== SEC12-like protein 1 (LOC100382688) in Zea mays ==

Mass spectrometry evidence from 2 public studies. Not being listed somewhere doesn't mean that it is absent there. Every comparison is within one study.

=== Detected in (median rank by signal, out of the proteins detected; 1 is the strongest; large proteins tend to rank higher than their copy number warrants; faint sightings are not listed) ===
- root; #590 of 990 (1 study)

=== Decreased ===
- low nitrogen (10% N) vs high nitrogen (100% N) [roots of popcorn inbred line P2 (high nitrogen use efficiency) at V6 stage]: 5.6x (n=3)
- low nitrogen (10% N) vs high nitrogen (100% N) [roots of popcorn inbred line L80 (low nitrogen use efficiency) at V6 stage]: 2.8x (n=3)

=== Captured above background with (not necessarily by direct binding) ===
- FEA3-TurboID pull-down vs non-transgenic pull-down [streptavidin pull-downs from shoot apices of maize plants treated with biotin vs streptavidin pull-downs from shoot apices of maize non-transgenic plants treated with biotin]: 3.5x (n=3)